== Bos taurus UROD Uroporphyrinogen decarboxylase ==

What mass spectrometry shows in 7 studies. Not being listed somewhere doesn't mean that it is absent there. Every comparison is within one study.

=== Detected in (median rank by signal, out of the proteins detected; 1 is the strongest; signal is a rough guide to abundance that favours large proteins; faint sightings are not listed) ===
- submandibular gland  #370 of 3100 (1 study)
- kidney  #1200 of 5200 (1 study)
- anterior pituitary  #1800 of 3800 (1 study)
- rumen epithelium  #1800 of 3000 (1 study)
- granulosa cells  #2100 of 4100 (1 study)
- testis  #2400 of 4400 (1 study)
- arcuate nucleus  #2600 of 4300 (1 study)